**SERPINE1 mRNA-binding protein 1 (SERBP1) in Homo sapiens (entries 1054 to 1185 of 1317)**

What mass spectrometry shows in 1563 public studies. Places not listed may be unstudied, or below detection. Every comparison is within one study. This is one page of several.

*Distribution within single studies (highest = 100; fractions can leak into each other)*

- haematopoietic and lymphoid cancer cell lines 100, large intestine cancer cell lines 47, stomach cancer cell lines 44, autonomic ganglia cancer cell lines 43, down to biliary tract cancer cell lines 23
- induced pluripotent stem cells 100, neural progenitor cells 60, cortical neurons 23
- liver sinusoidal endothelial cells 100, hepatocytes 64, hepatic stellate cells 43, Kupffer cells 15
- SUP-B15 cells cell surface 100, KOPN-8 cells cell surface 96, TOM-1 cells cell surface 94, BEL-1 cells cell surface 83, down to EBV B lymphoblastoid cells cell surface 32
- HEL92.1.7 cells 100, OCI-AML2 cells 92, UT-7 cells 91, U-937 cells 84, down to HL-60 cells 42
- A375 cells 100, RPMI-7951 cells 72, SH-4 cells 64, SK-MEL-1 cells 44, down to SK-MEL-3 cells 41
- SK-BR-3 cells membranes 100, PNT2 cells membranes 77, Caco-2 cells membranes 11
- fractions of trophectoderm stem cells: whole 100, extracellular vesicles 19
- HuH-6 cells 100, PH5CH hepatocytes 90, HLF cells 88, HuH-1 cells 85, down to SNU-387 cells 43
- AsPC-1 cells 100, MIA PaCa-2 cells 54, HPAC cells 35, PANC-1 cells 34, down to Panc 10.05 cells 31
- Huh-6 cells 100, PH5CM-LTb1 cells 90, PH5CH cells 89, HLF cells 88, down to SNU-387 cells 43
- pancreatic stellate cells 100, PANC-1 and stellate cell co-culture 53, PANC-1 cells 45
- pancreatic stellate cells 100, PANC-1 cells 44, PANC-1 and stellate cell co-culture 42
- bone marrow reticulocytes 100, reticulocytes 49
- fractions of HEK293T cells: microsomes 100, whole 33, REEP5-positive ER membrane vesicles 27
- fractions of HEK293T cells: microsomes 100, whole 53, SEC61b-positive ER membrane vesicles 34

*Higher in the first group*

- Entamoeba histolytica infection vs uninfected [3D intestinal tissue model of human colon]: quantified only in infected (n=3)
- about 31-33 weeks vs about 20 weeks of gestation [albumin-depleted amniotic fluid from pregnant women]: 1.7× (n=7)
- SARS-CoV-2 infection vs mock [primary human brain astrocytes cultured from healthy cortical tissue]: 1.4× (n=3)
- EBV infection (2 days) vs uninfected [primary B cells isolated from human peripheral blood and cultured]: 1.5× (n=3)
- EBV infection (4 days) vs uninfected [primary B cells isolated from human peripheral blood and cultured]: 1.9× (n=3)
- EBV infection (7 days) vs uninfected [primary B cells isolated from human peripheral blood and cultured]: 1.8× (n=3)
- EBV infection (14 days) vs uninfected [primary B cells isolated from human peripheral blood and cultured]: 1.6× (n=3)
- EBV infection (28 days) vs uninfected [primary B cells isolated from human peripheral blood and cultured]: 1.5× (n=3)
- 7 days storage vs immediate processing, citrate tube [large extracellular vesicles isolated from blood plasma of healthy adults]: quantified only in Citrate 7 d (n=3)
- bone marrow (immature) reticulocytes vs circulating reticulocytes [human bone marrow reticulocytes vs human circulating reticulocytes isolated from peripheral blood]: 2× (n=4)
- triple-negative breast tumor vs matched adjacent non-tumor tissue [surgically resected breast tissue from patients with triple-negative breast cancer]: 1.9× (n=9)
- SARS-CoV-2 infection (24 h) vs mock [human Calu-3 cells]: 1.4× (n=3)
- hESC-macrophage engraftment vs no macrophages, day 3 [engineered cardiac microtissues from human embryonic stem cell-derived cardiomyocytes and fibroblasts]: 1.6× (n=7)
- colorectal cancer tumor vs adjacent normal tissue [colon tissue from colorectal cancer patients]: 2× (n=45)
- IL-1β vs vehicle control [culture medium of human HaCaT keratinocytes]: 1.6× (n=5)
- MARCHF6 knockout vs non-targeting control [human HEK293T cells]: 1.3× (n=3)
- passage 0 vs day 17 of differentiation [human induced pluripotent stem cells differentiated into keratinocytes in culture]: 1.7× (n=5)
- differentiation day 4 (96 h) vs proliferating myoblasts (day -1) [immortalized human KM155C25 skeletal muscle satellite cells]: 1.3× (n=3)
- hepatocellular carcinoma tumor vs matched adjacent non-tumor tissue [liver tissue of hepatocellular carcinoma patients]: 2.1× (n=8)
- hepatocellular carcinoma tumor vs adjacent non-tumorous liver [immune cell-depleted cell pellets (tumor, hepatocyte and stromal cells) from liver tissue of patients with hepatocellular carcinoma]: 5.2× (n=29)
- lung adenocarcinoma vs matched adjacent normal lung [surgically resected lung tissue from lung adenocarcinoma patients]: 1.9× (n=22)
- stimulation (anti-CD3/CD28, IL-12, IL-18, 18 h) vs IL-2 only [IL-2 expanded human MAIT cells isolated from blood and cultured]: 1.8× (n=4)
- 12 h after enzymatic dissociation vs undissociated monolayer [human induced pluripotent stem cell-derived retinal pigment epithelium monolayers]: 1.5× (n=3)
- 48 h after enzymatic dissociation vs undissociated monolayer [human induced pluripotent stem cell-derived retinal pigment epithelium monolayers]: 1.6× (n=3)
- psoriatic lesional skin vs healthy skin [skin biopsies of human volunteers and psoriasis patients]: 2.2× (n=5)
- lesional vs normally looking skin of psoriasis patients [skin biopsies of human volunteers and psoriasis patients]: 2.1× (n=5)
- synovial sarcoma vs undifferentiated pleomorphic sarcoma [formalin-fixed paraffin-embedded soft tissue sarcoma tumours from patients]: 1.8× (n=8)
- chronic vs acute stimulation at day 6 [in vitro stimulated primary human T cells]: 1.6× (n=3)

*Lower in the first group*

- 6 Gy irradiation (48 h) vs untreated, in PBRM1 knockout cells [human 1BR3-hTERT immortalized fibroblasts]: 1.3× (n=2)
- actinomycin D + nutlin-3a vs untreated [human A549 lung carcinoma cells (lysate)]: 2× (n=3)
- bleomycin (60 ug/mL, 72 h) vs DMSO control [human A549 lung adenocarcinoma cells]: 1.6× (n=5)
- prototypic OROV BeAn infection vs mock [brain organoids derived from human induced pluripotent stem cells]: 1.5× (n=3)
- TWS119 (7 µmol/L) vs DMSO [chronically stimulated human primary CD8+ T cells expanded in culture]: 3.5× (n=3)
- day 25 vs day 0 of differentiation [human cerebral organoids derived from stem cells]: 1.3× (n=4)
- day 120 vs day 0 of differentiation [human cerebral organoids derived from stem cells]: 1.5× (n=4)
- neurons vs neural progenitor cells [cortical neurons differentiated from human induced pluripotent stem cells vs neural progenitor cells differentiated from human induced pluripotent stem cells]: 2.5× (n=6)
- cortical organoids (IDMA medium) vs undifferentiated iPSCs [10-week cortical organoids differentiated from human induced pluripotent stem cells vs human induced pluripotent stem cells (UCLiOO017-A-1 line)]: 3.4× (n=3)
- cortical organoids (BrainPhys medium) vs undifferentiated iPSCs [10-week cortical organoids differentiated from human induced pluripotent stem cells vs human induced pluripotent stem cells (UCLiOO017-A-1 line)]: 11× (n=3)
- FBL knockdown vs scrambled control, 96 h [cultured human cells]: 1.5× (n=3)
- 30 days of differentiation vs undifferentiated stem cells [human neocortex-derived neuroepithelial stem cell cultures]: 2.6× (n=3)
- 60 days of differentiation vs undifferentiated stem cells [human neocortex-derived neuroepithelial stem cell cultures]: 8.6× (n=3)
- 90 days of differentiation vs undifferentiated stem cells [human neocortex-derived neuroepithelial stem cell cultures]: 7× (n=3)
- 120 days of differentiation vs undifferentiated stem cells [human neocortex-derived neuroepithelial stem cell cultures]: 2.3× (n=2)
- embryoid body differentiation vs undifferentiated stem cells [embryoid bodies differentiated from human HS980 embryonic stem cells vs human HS980 embryonic stem cells]: 1.3× (n=3)
- Barrett's esophagus vs normal esophagus [esophageal biopsies from humans]: 2.2× (n=5)
- CSB-mutant CS1AN cells vs CSB-reconstituted cells [ribosomes isolated from SV40-transformed human CS1AN fibroblasts]: 36× (n=3)
- YRDC knockdown vs control knockdown, both in high threonine medium [human GSC456 glioblastoma stem cells]: 1.3× (n=4)
- V8 protease (24 h) vs vehicle control [culture medium of human HaCaT keratinocytes]: 23× (n=5)
- IFNα2a vs untreated, in USP18 knockout [human HAP1 cells]: 1.5× (n=3)
- gefitinib-resistant HCC827/GR vs parental HCC827 [human HCC827 lung adenocarcinoma cells]: 1.8× (n=3)
- CSC-enriched spheroids in serum-free 3D culture vs adherent parental cells in serum-containing medium [human HCT116 colorectal cancer cells]: 1.8× (n=3)
- Httex1 72Q vs Httex1 16Q [urea-soluble insoluble fraction of human HEK293 cells transfected with huntingtin exon 1 constructs]: 2.1× (n=3)
- POMGNT1 knockout vs wild type [human HEK293T cells]: 1.6× (n=5)
- day 12 of hepatogenic differentiation vs day 0 undifferentiated [human induced pluripotent stem cells undergoing hepatogenic differentiation]: 4.1× (n=4)
- day 12 of HC3X differentiation vs day 0 undifferentiated [human induced pluripotent stem cells undergoing hepatogenic differentiation]: 5.1× (n=4)
- day 20 of HC3X differentiation vs day 0 undifferentiated [human induced pluripotent stem cells undergoing hepatogenic differentiation]: 5.9× (n=4)
- narciclasine (24 h) vs DMSO [human HMC3 microglial cells]: 1.5× (n=3)
- ionizing radiation-induced senescence vs proliferating cells [human hTERT RPE-1 retinal pigment epithelial cells]: 1.7× (n=4)
- poliovirus (3 h) vs mock [polysomes isolated from human Huh7 cells]: 3.1× (n=3)
- poliovirus (4 h) vs mock [polysomes isolated from human Huh7 cells]: 2× (n=3)
- day 7 vs day 0 of differentiation [human imBMEP-A immortalized bone marrow erythroid progenitor cells]: 2.1× (n=8)
- induced hepatocytes vs iPSCs, both control [induced hepatocytes differentiated from human iPSCs in culture vs human induced pluripotent stem cells]: 3.3× (n=5)
- Ngn2-induced neurons (18 days) vs hiPSCs [human hiPSC-derived Ngn2-induced neurons vs human hiPSCs]: 3.6× (n=2)
- differentiation time point 10 vs time point 1 [human iPSC-derived NGN2-induced glutamatergic neurons]: 2.7× (n=2)
- day 1 vs day 0 of neuronal differentiation [H9 human embryonic stem cells differentiating into induced neurons by NGN2 induction]: 1.5× (n=2)
- day 2 vs day 0 of neuronal differentiation [H9 human embryonic stem cells differentiating into induced neurons by NGN2 induction]: 1.8× (n=2)
- day 4 vs day 0 of neuronal differentiation [H9 human embryonic stem cells differentiating into induced neurons by NGN2 induction]: 2.1× (n=2)
- day 6 vs day 0 of neuronal differentiation [H9 human embryonic stem cells differentiating into induced neurons by NGN2 induction]: 2.4× (n=2); this study has 3 more such comparisons
- 9 days of differentiation vs undifferentiated iPSCs [human iPSC-derived NGN2-induced glial-free excitatory neurons (igNeurons) differentiated from iPSCs]: 3.3× (n=3)
- day 40 neurons vs undifferentiated iPSCs [human iPSC-derived NGN2-induced glial-free excitatory neurons (igNeurons) differentiated from iPSCs]: 5.7× (n=3)
- day 7 of neuronal induction vs undifferentiated iPSCs [human iPSC-derived cells carrying doxycycline-inducible NGN2, cultured feeder-free]: 3.7× (n=3)
- day 14 of neuronal induction vs undifferentiated iPSCs [human iPSC-derived cells carrying doxycycline-inducible NGN2, cultured feeder-free]: 4.7× (n=3)
- iPSC 201B7 vs parental dermal fibroblasts [human induced pluripotent stem cells 201B7 vs human dermal fibroblasts HDF1388 in culture]: 2.3× (n=3)
- pro-fibrotic conditions (no bFGF, higher seeding density) vs control (bFGF) [decellularized extracellular matrix deposited by iPSC-derived cardiac fibroblasts]: 3× (n=3)
- day 60 vs day 5 of maturation, cTnC D65A mutant [human iPSC-derived cardiomyocytes]: 15× (n=3)
- day 17 of differentiation vs day 0 [human induced pluripotent stem cells differentiated into keratinocytes in culture]: 3.1× (n=5)
- day 3 of neuronal differentiation vs undifferentiated iPSCs [human KOLF2.1J iPSCs differentiated into neurons in culture]: 1.8× (n=5)
- day 7 of neuronal differentiation vs undifferentiated iPSCs [human KOLF2.1J iPSCs differentiated into neurons in culture]: 3.1× (n=5)
- day 10 of neuronal differentiation vs undifferentiated iPSCs [human KOLF2.1J iPSCs differentiated into neurons in culture]: 2.9× (n=5)
- day 14 of neuronal differentiation vs undifferentiated iPSCs [human KOLF2.1J iPSCs differentiated into neurons in culture]: 3.5× (n=5); this study has 2 more such comparisons
- day 5 vs day 0 of doxycycline-induced NGN3 differentiation [human NGN3-inducible iPSC-derived neurons (NGN3m line) differentiated in culture]: 2.9× (n=3)
- day 5 vs day 3 of doxycycline-induced NGN3 differentiation [human NGN3-inducible iPSC-derived neurons (NGN3m line) differentiated in culture]: 2.1× (n=3)
- HSV-1 (MOI 0.1, 5 days) vs mock infection [human iPSC-derived (KOLF2.1J) neurons differentiated for 21 days]: 2.3× (n=3)
- HSV-1 (MOI 1, 5 days) vs mock infection [human iPSC-derived (KOLF2.1J) neurons differentiated for 21 days]: 4.8× (n=3)
- day 7 of differentiation vs day 0 iPSCs [human Ff-I01 iPSCs differentiated into hepatocyte-like cells in 2D culture]: 2.4× (n=3)
- day 9 of differentiation vs day 0 iPSCs [human Ff-I01 iPSCs differentiated into hepatocyte-like cells in 2D culture]: 1.6× (n=3)
- day 11 of differentiation vs day 0 iPSCs [human Ff-I01 iPSCs differentiated into hepatocyte-like cells in 2D culture]: 1.5× (n=3)
- day 13 of differentiation vs day 0 iPSCs [human Ff-I01 iPSCs differentiated into hepatocyte-like cells in 2D culture]: 2.3× (n=3); this study has 2 more such comparisons
- apical-out suspension culture vs Matrigel culture, both in differentiation medium for 6 days [human jejunal enteroids derived from adult stem cells]: 2× (n=4)
- PMA vs untreated, in SNORD127-inactivated cells [human K562 cells with SNORD127 gene inactivated]: 1.5× (n=3)
- day 15 of differentiation vs day 0, wild type [human LUHMES cells differentiated towards neurons in culture]: 3× (n=3)
- palbociclib (7 days) vs DMSO, in serum-containing medium [human MDA-MB-231 breast cancer cells]: 1.9× (n=2)
- palbociclib (7 days) vs DMSO, serum-free medium for the last 24 h [human MDA-MB-231 breast cancer cells]: 1.5× (n=3)
- differentiation time point 10 vs time point 1 [human iPSC-derived patterned motor neurons]: 3.8× (n=2)
- neural progenitor cells vs pluripotent stem cells [neural progenitor cells differentiated from human induced pluripotent stem cells vs human induced pluripotent stem cells]: 1.7× (n=6)
- 3D neurosphere culture vs 2D monolayer culture [iPSC-derived neural stem cells from human donors]: 1.5× (n=5)
- day 21 neural stem cells vs day 0 iPSCs [3D neural stem cell spheroids derived from human SBAD2 iPSCs by neural induction vs human SBAD2 induced pluripotent stem cells]: 2.3× (n=5)
- pancreatic ductal adenocarcinoma vs normal [formalin-fixed paraffin-embedded pancreas tissue from people]: 1.5× (n=9)
- 500 nM brequinar (7 days) vs DMSO [human PaTu-8902 pancreatic cancer cells]: 1.4× (n=3)
- 5 uM brequinar (7 days) vs DMSO [human PaTu-8902 pancreatic cancer cells]: 2.2× (n=3)
- PC3 prostate cancer cells vs benign RWPE-1 cells, both in MEM [human PC3 prostate cancer cells vs human RWPE-1 benign prostate epithelial cells]: 1.7× (n=3)
- day 8 vs day 0 of neuronal induction, 2D culture [human ReNcell neural stem cells differentiated into neurons]: 1.5× (n=2)
- day 18 vs day 0 of neuronal induction, 2D culture [human ReNcell neural stem cells differentiated into neurons]: 1.7× (n=2)
- day 8 vs day 0 of neuronal induction, 3D culture [human ReNcell neural stem cells differentiated into neurons]: 1.8× (n=2)
- day 18 vs day 0 of neuronal induction, 3D culture [human ReNcell neural stem cells differentiated into neurons]: 3× (n=2)
- CTCF degradation by IAA (48 h) vs untreated [human SEM B-cell acute lymphoblastic leukemia cells carrying an auxin-inducible degron on CTCF]: 1.3× (n=3)
- differentiated vs undifferentiated, wild type [human SH-SY5Y neuroblastoma cells]: 1.5× (n=3)
- retinoic acid in 10% FBS for 6 days vs undifferentiated [human SH-SY5Y neuroblastoma cells]: 1.6× (n=3)
- periprosthetic joint infection vs non-infectious arthroplasty failure [sonicate fluid from arthroplasty components removed at revision surgery from people]: 3× (n=24)
- DOT1L inhibitor plus EZH2 inhibitor vs DMSO [human SU-DHL-6 diffuse large B cell lymphoma cells]: 1.5× (n=4)
- oxaliplatin vs untreated, both with OGT knockdown [human SW620 colorectal cancer cells]: 2.8× (n=3)
- day 60 vs day 40 [intact dorsal forebrain-enriched telencephalic organoids grown from human H9 embryonic stem cells]: 1.3× (n=3)
- PMA-differentiated M0 macrophages vs undifferentiated THP-1 monocytes [PMA-differentiated human THP-1 macrophages vs human THP-1 cells]: 1.7× (n=3)
- TA shRNA knockdown vs wild type (10 days) [human WaGa Merkel cell carcinoma cells]: 1.8× (n=3)

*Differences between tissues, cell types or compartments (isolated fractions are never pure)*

- embryonal carcinoma cells vs foreskin fibroblasts [Homo sapiens]: 2.6× higher (n=3)
- milk fat globule membrane fraction vs intact milk fat globules [washed milk fat globules from human breast milk]: 2.9× lower (n=12)